Zea mays LOC100285098 (Elongation factor 2) [B6U0S1]

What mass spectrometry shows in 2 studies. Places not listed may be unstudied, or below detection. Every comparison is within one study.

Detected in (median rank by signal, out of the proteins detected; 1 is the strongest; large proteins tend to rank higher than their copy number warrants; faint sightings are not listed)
• root (Zea mays with Herbaspirillum seropedicae)	rank 31 of 1000 (1 study)
• embryo	rank 69 of 1700 (1 study)
• callus	rank 190 of 1400 (1 study)

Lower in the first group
• callus induced from immature embryo (one month) vs immature embryo — callus induced in culture from immature zygotic embryos of maize Tuxpeño VS-535 vs immature zygotic embryos of maize Tuxpeño VS-535 — 1.7× (n=3)
• callus induced from mature embryo (one month) vs mature embryo — callus induced in culture from mature zygotic embryos of maize Tuxpeño VS-535 vs mature zygotic embryos of maize Tuxpeño VS-535 — 1.6× (n=3)